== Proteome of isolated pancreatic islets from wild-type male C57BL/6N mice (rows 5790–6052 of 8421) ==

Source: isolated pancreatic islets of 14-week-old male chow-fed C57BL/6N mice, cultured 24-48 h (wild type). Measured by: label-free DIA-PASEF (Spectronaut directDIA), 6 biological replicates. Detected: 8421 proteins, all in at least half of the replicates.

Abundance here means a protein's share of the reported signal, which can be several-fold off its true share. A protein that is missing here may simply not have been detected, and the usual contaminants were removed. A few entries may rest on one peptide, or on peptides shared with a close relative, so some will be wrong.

symbol,name,abundance (ppm),detected_in
Abca1,Phospholipid-transporting ATPase ABCA1,14,6/6
Casp9,Caspase-9,14,6/6
Cttnbp2,Cortactin-binding protein 2,14,6/6
Tbc1d8,TBC1 domain family member 8,14,6/6
Flywch2,FLYWCH family member 2,14,6/6
Oasl2,2'-5'-oligoadenylate synthase-like protein 2,14,6/6
Ppfibp1,Liprin-beta-1,14,6/6
Galt,Galactose-1-phosphate uridylyltransferase,14,6/6
Map1a,Microtubule-associated protein 1A,14,6/6
Ankrd54,Ankyrin repeat domain-containing protein 54,14,6/6
Rmdn2,Regulator of microtubule dynamics protein 2,14,6/6
Sbno2,Protein strawberry notch homolog 2,14,6/6
Ipo11,Importin-11,14,6/6
Dcun1d2,DCN1-like protein 2,14,6/6
Flot1,Flotillin-1,14,6/6
Tmem120a,Transmembrane protein 120A,14,6/6
Mrps12,Small ribosomal subunit protein uS12m,14,6/6
Atp4a,Potassium-transporting ATPase alpha chain 1,14,5/6
Abcd1,ATP-binding cassette sub-family D member 1,14,6/6
Rundc3b,RUN domain-containing protein 3B,14,6/6
Arid4a,AT-rich interactive domain-containing protein 4A,14,6/6
Sumf2,Inactive C-alpha-formylglycine-generating enzyme 2,14,6/6
Vip,VIP peptides,14,6/6
Ubl5,Ubiquitin-like protein 5,14,4/6
Cd164,Sialomucin core protein 24,14,6/6
Senp7,Sentrin-specific protease 7,14,6/6
Hif1an,Hypoxia-inducible factor 1-alpha inhibitor,14,6/6
Icam2,Intercellular adhesion molecule 2,14,5/6
Gpat4,Glycerol-3-phosphate acyltransferase 4,14,6/6
Ccdc112,Coiled-coil domain-containing protein 112,14,6/6
Zyg11b,Protein zyg-11 homolog B,14,6/6
Ap1g2,AP-1 complex subunit gamma-like 2,14,6/6
Znf787,Zinc finger protein 787,14,6/6
Prmt3,Protein arginine N-methyltransferase 3,14,6/6
Fndc3b,Fibronectin type III domain-containing protein 3B,14,6/6
Rcl1,RNA 3'-terminal phosphate cyclase-like protein,14,6/6
Olfm1,Noelin,14,6/6
Slc7a8,Large neutral amino acids transporter small subunit 2,14,6/6
Bicd1,Protein bicaudal D homolog 1,14,6/6
Rrp36,Ribosomal RNA processing protein 36 homolog,14,6/6
Exph5,Exophilin-5,14,6/6
Ghrl,Appetite-regulating hormone,14,5/6
Ubr5,E3 ubiquitin-protein ligase UBR5,14,6/6
Mrm1,"rRNA methyltransferase 1, mitochondrial",14,6/6
Rbm12b1,RNA-binding protein 12B-A,14,6/6
Msto1,Protein misato homolog 1,14,6/6
Angptl3,Angiopoietin-related protein 3,14,6/6
Adck2,Uncharacterized aarF domain-containing protein kinase 2,14,6/6
Kdm4b,Lysine-specific demethylase 4B,14,6/6
Tsen54,tRNA-splicing endonuclease subunit Sen54,14,6/6
Bloc1s4,Biogenesis of lysosome-related organelles complex 1 subunit 4,14,6/6
Ak6,Adenylate kinase isoenzyme 6,14,6/6
Zscan26,Zinc finger and SCAN domain-containing protein 26,14,6/6
Znf451,E3 SUMO-protein ligase ZNF451,14,5/6
Kank3,KN motif and ankyrin repeat domain-containing protein 3,14,5/6
Phc2,Polyhomeotic-like protein 2,14,6/6
Rrp7a,Ribosomal RNA-processing protein 7 homolog A,14,6/6
Micu2,"Calcium uptake protein 2, mitochondrial",14,6/6
Oat,"Ornithine aminotransferase, mitochondrial",14,6/6
Ttc27,Tetratricopeptide repeat protein 27,14,6/6
Fastkd2,"FAST kinase domain-containing protein 2, mitochondrial",14,6/6
Msl1,Male-specific lethal 1 homolog,14,6/6
Dpcd,Protein DPCD,14,6/6
Ak8,Adenylate kinase 8,14,5/6
Snx13,Sorting nexin-13,14,6/6
Phf1,PHD finger protein 1,14,6/6
Slc7a4,Cationic amino acid transporter 4,14,6/6
Nbeal2,Neurobeachin-like protein 2,14,6/6
Borcs7,BLOC-1-related complex subunit 7,14,6/6
Ptp4a1,Protein tyrosine phosphatase type IVA 1,14,6/6
Shroom3,Protein Shroom3,14,6/6
Alg11,"GDP-Man:Man(3)GlcNAc(2)-PP-Dol alpha-1,2-mannosyltransferase",14,6/6
Ubxn10,UBX domain-containing protein 10,14,5/6
Rbmx2,"RNA-binding motif protein, X-linked 2",14,6/6
Rnf123,E3 ubiquitin-protein ligase RNF123,14,6/6
Dtnb,Dystrobrevin beta,14,6/6
Slc25a17,Peroxisomal membrane protein PMP34,14,6/6
Irf9,Interferon regulatory factor 9,14,6/6
Fkbpl,FK506-binding protein-like,14,6/6
Glcci1,Glucocorticoid-induced transcript 1 protein,14,5/6
Strada,STE20-related kinase adapter protein alpha,14,6/6
Utp6,U3 small nucleolar RNA-associated protein 6 homolog,14,6/6
Ldlrap1,Low density lipoprotein receptor adapter protein 1,14,6/6
Adat3,Probable inactive tRNA-specific adenosine deaminase-like protein 3,14,5/6
Optn,Optineurin,14,6/6
Cdh17,Cadherin-17,14,4/6
Fam32a,Protein FAM32A,14,5/6
Myt1,Myelin transcription factor 1,14,6/6
Cwf19l2,CWF19-like protein 2,14,6/6
Scoc,Short coiled-coil protein,14,6/6
Nectin1,Nectin-1,14,6/6
Pum3,Pumilio homolog 3,14,6/6
Angel1,Protein angel homolog 1,14,6/6
Mrpl48,Large ribosomal subunit protein mL48,14,6/6
Rgs7,Regulator of G-protein signaling 7,14,6/6
Bhlha15,Class A basic helix-loop-helix protein 15,14,6/6
Jag2,Protein jagged-2,14,6/6
Lcn2,Neutrophil gelatinase-associated lipocalin,14,5/6
Wiz,Protein Wiz,14,6/6
Prr12,Proline-rich protein 12,14,6/6
Tns2,Tensin-2,14,6/6
B4galt5,"Beta-1,4-galactosyltransferase 5",14,5/6
Prl,Prolactin,14,3/6
Esam,Endothelial cell-selective adhesion molecule,14,6/6
Nat9,Alpha/beta-tubulin-N-acetyltransferase 9,14,6/6
Poll,DNA polymerase lambda,14,6/6
Spin1,Spindlin-1,14,6/6
Nsmce3,Non-structural maintenance of chromosomes element 3 homolog,14,6/6
Scai,Protein SCAI,14,6/6
Alg6,"Dolichyl pyrophosphate Man9GlcNAc2 alpha-1,3-glucosyltransferase",14,6/6
C9orf72,Guanine nucleotide exchange factor C9orf72 homolog,14,6/6
Ube2e1,Ubiquitin-conjugating enzyme E2 E1,14,6/6
Ntpcr,Cancer-related nucleoside-triphosphatase homolog,14,6/6
Ints6l,Integrator complex subunit 6-like,14,5/6
Ccdc137,Coiled-coil domain-containing protein 137,14,6/6
Traf6,TNF receptor-associated factor 6,14,6/6
Cln8,Protein CLN8,14,6/6
Zc3h8,Zinc finger CCCH domain-containing protein 8,14,6/6
Atg16l2,Protein Atg16l2,14,6/6
Wdr89,WD repeat-containing protein 89,14,6/6
Eral1,"GTPase Era, mitochondrial",14,6/6
Gfer,FAD-linked sulfhydryl oxidase ALR,14,6/6
Frmd5,FERM domain-containing protein 5,14,6/6
Rexo4,RNA exonuclease 4,14,6/6
Abhd4,(Lyso)-N-acylphosphatidylethanolamine lipase,14,6/6
Mnx1,Motor neuron and pancreas homeobox protein 1,14,6/6
Tdrd7,Tudor domain-containing protein 7,14,6/6
Arhgap32,Rho GTPase-activating protein 32,14,6/6
Smarcal1,SWI/SNF-related matrix-associated actin-dependent regulator of chromatin subfamily A-like protein 1,14,6/6
Map2k6,Dual specificity mitogen-activated protein kinase kinase 6,14,6/6
Rpa2,Replication protein A 32 kDa subunit,14,6/6
Pradc1,Protease-associated domain-containing protein 1,14,5/6
Dync1i1,Cytoplasmic dynein 1 intermediate chain 1,14,6/6
Msi1,RNA-binding protein Musashi homolog 1,14,6/6
Anapc2,Anaphase-promoting complex subunit 2,14,6/6
Gnl2,Nucleolar GTP-binding protein 2,14,6/6
Wwox,WW domain-containing oxidoreductase,14,6/6
Hpd,4-hydroxyphenylpyruvate dioxygenase,14,6/6
Fbxo21,F-box only protein 21,13,6/6
Ccnl2,Cyclin-L2,13,4/6
Ift46,Intraflagellar transport protein 46 homolog,13,6/6
Plekhm1,Pleckstrin homology domain-containing family M member 1,13,6/6
Il6st,Interleukin-6 receptor subunit beta,13,6/6
Mcm3,DNA replication licensing factor MCM3,13,6/6
Svop,Synaptic vesicle 2-related protein,13,6/6
Znf346,Zinc finger protein 346,13,6/6
Hsf1,Heat shock factor protein 1,13,6/6
D2hgdh,"D-2-hydroxyglutarate dehydrogenase, mitochondrial",13,6/6
Myl9,Myosin regulatory light polypeptide 9,13,6/6
Glyctk,Glycerate kinase,13,6/6
Taf6,Transcription initiation factor TFIID subunit 6,13,6/6
Usp48,Ubiquitin carboxyl-terminal hydrolase 48,13,6/6
Rpap1,RNA polymerase II-associated protein 1,13,6/6
Krit1,Krev interaction trapped protein 1,13,6/6
Bloc1s6,Biogenesis of lysosome-related organelles complex 1 subunit 6,13,6/6
Cdc34,Ubiquitin-conjugating enzyme E2 R1,13,6/6
Camlg,Guided entry of tail-anchored proteins factor CAMLG,13,6/6
Pwwp3b,PWWP domain-containing DNA repair factor 3B,13,6/6
Cyth2,Cytohesin-2,13,6/6
Cers5,Ceramide synthase 5,13,4/6
Cox16,"Cytochrome c oxidase assembly protein COX16 homolog, mitochondrial",13,6/6
Ankrd28,Serine/threonine-protein phosphatase 6 regulatory ankyrin repeat subunit A,13,6/6
Kiaa1549,UPF0606 protein KIAA1549,13,6/6
Flcn,Folliculin,13,6/6
Ift27,Intraflagellar transport protein 27 homolog,13,6/6
Cep97,Centrosomal protein of 97 kDa,13,6/6
Aven,Cell death regulator Aven,13,6/6
Ift52,Intraflagellar transport protein 52 homolog,13,6/6
Nipbl,Nipped-B-like protein,13,6/6
Eeig1,Early estrogen-induced gene 1 protein,13,6/6
Dnaaf5,Dynein axonemal assembly factor 5,13,6/6
Riox1,Ribosomal oxygenase 1,13,6/6
Ctnnbip1,Beta-catenin-interacting protein 1,13,6/6
Atg9b,Autophagy-related protein 9B,13,3/6
Llgl1,Lethal(2) giant larvae protein homolog 1,13,6/6
Ccdc186,Coiled-coil domain-containing protein 186,13,6/6
Sesn3,Sestrin-3,13,4/6
Mef2d,Myocyte-specific enhancer factor 2D,13,6/6
Adamtsl4,ADAMTS-like protein 4,13,6/6
Brwd1,Bromodomain and WD repeat-containing protein 1,13,5/6
Med4,Mediator of RNA polymerase II transcription subunit 4,13,6/6
Map3k11,Mitogen-activated protein kinase kinase kinase 11,13,6/6
Otulinl,Inactive ubiquitin thioesterase OTULINL,13,6/6
Cep290,Centrosomal protein of 290 kDa,13,6/6
Atp8a2,Phospholipid-transporting ATPase IB,13,6/6
Gan,Gigaxonin,13,6/6
Smyd3,Histone-lysine N-methyltransferase SMYD3,13,6/6
Fgf18,Fibroblast growth factor 18,13,4/6
Coil,Coilin,13,6/6
Rpp40,Ribonuclease P protein subunit p40,13,6/6
Brd2,Bromodomain-containing protein 2,13,6/6
Rsbn1,Lysine-specific demethylase 9,13,6/6
Slc31a1,High affinity copper uptake protein 1,13,6/6
Crebbp,Histone lysine acetyltransferase CREBBP,13,6/6
Ltbp3,Latent-transforming growth factor beta-binding protein 3,13,6/6
Kdsr,3-ketodihydrosphingosine reductase,13,6/6
Smg5,Nonsense-mediated mRNA decay factor SMG5,13,6/6
Frem1,FRAS1-related extracellular matrix protein 1,13,3/6
Bbs5,BBSome complex member BBS5,13,6/6
Elmo3,Engulfment and cell motility protein 3,13,6/6
Nt5dc1,5'-nucleotidase domain-containing protein 1,13,6/6
Hmgcs1,"Hydroxymethylglutaryl-CoA synthase, cytoplasmic",13,6/6
Aoc3,Amine oxidase [copper-containing] 3,13,6/6
Arhgap12,Rho GTPase-activating protein 12,13,6/6
Alg13,UDP-N-acetylglucosamine transferase subunit ALG13,13,6/6
Polr3c,DNA-directed RNA polymerase III subunit RPC3,13,6/6
Nop14,Nucleolar protein 14,13,6/6
Stat6,Signal transducer and transcription activator 6,13,6/6
Mrps6,Small ribosomal subunit protein bS6m,13,6/6
Mrpl35,Large ribosomal subunit protein bL35m,13,6/6
Nrp1,Neuropilin-1,13,6/6
Tti1,TELO2-interacting protein 1 homolog,13,6/6
Bspry,B box and SPRY domain-containing protein,13,6/6
Eif4ebp2,Eukaryotic translation initiation factor 4E-binding protein 2,13,6/6
Nol11,Nucleolar protein 11,13,6/6
Elovl2,Very long chain fatty acid elongase 2,13,6/6
Sike1,Suppressor of IKBKE 1,13,6/6
Bltp3b,Bridge-like lipid transfer protein family member 3B,13,6/6
Actr8,Actin-related protein 8,13,6/6
Cdk20,Cyclin-dependent kinase 20,13,6/6
Akt2,RAC-beta serine/threonine-protein kinase,13,6/6
Septin3,Neuronal-specific septin-3,13,6/6
Rps6ka5,Ribosomal protein S6 kinase alpha-5,13,6/6
Utp4,U3 small nucleolar RNA-associated protein 4 homolog,13,6/6
Eml6,Echinoderm microtubule-associated protein-like 6,13,6/6
Ttc4,Tetratricopeptide repeat protein 4,13,6/6
Ptprk,Receptor-type tyrosine-protein phosphatase kappa,13,6/6
Asap1,"Arf-GAP with SH3 domain, ANK repeat and PH domain-containing protein 1",13,6/6
Utp11,Probable U3 small nucleolar RNA-associated protein 11,13,6/6
Sp3,Transcription factor Sp3,13,6/6
Mink1,Misshapen-like kinase 1,13,6/6
Bmpr1a,Bone morphogenetic protein receptor type-1A,13,6/6
Lrrc58,Leucine-rich repeat-containing protein 58,13,6/6
Nfyb,Nuclear transcription factor Y subunit beta,13,6/6
Ppan,Suppressor of SWI4 1 homolog,13,6/6
Clcn7,H(+)/Cl(-) exchange transporter 7,13,6/6
Thoc7,THO complex subunit 7 homolog,13,6/6
Fbxo42,F-box only protein 42,13,6/6
Mtrfr,Mitochondrial translation release factor in rescue,13,6/6
Pdcd2l,Programmed cell death protein 2-like,13,6/6
Katna1,Katanin p60 ATPase-containing subunit A1,13,6/6
Ppp6r2,Serine/threonine-protein phosphatase 6 regulatory subunit 2,13,6/6
Mrpl53,Large ribosomal subunit protein mL53,13,6/6
Rfc4,Replication factor C subunit 4,13,6/6
Ammecr1l,AMMECR1-like protein,13,5/6
Zg16,Zymogen granule membrane protein 16,13,6/6
Xrcc4,DNA repair protein XRCC4,13,6/6
Trim12a,Tripartite motif-containing protein 12A,13,6/6
Wdr55,WD repeat-containing protein 55,13,6/6
Pwp2,Periodic tryptophan protein 2 homolog,13,6/6
Casp6,Caspase-6,13,6/6
Osbpl6,Oxysterol-binding protein-related protein 6,13,6/6
Parp16,Protein mono-ADP-ribosyltransferase PARP16,13,5/6
Tulp3,Tubby-related protein 3,13,6/6
Pip4k2a,Phosphatidylinositol 5-phosphate 4-kinase type-2 alpha,13,6/6
Triobp,TRIO and F-actin-binding protein,13,6/6
Tspo,Translocator protein,13,6/6
Cdc37l1,Hsp90 co-chaperone Cdc37-like 1,13,6/6
Ryr1,Ryanodine receptor 1,13,4/6
Apof,Apolipoprotein F,13,6/6
Ppp1r11,E3 ubiquitin-protein ligase PPP1R11,13,6/6
Mark1,Serine/threonine-protein kinase MARK1,13,6/6
Sec16b,Protein transport protein Sec16B,13,6/6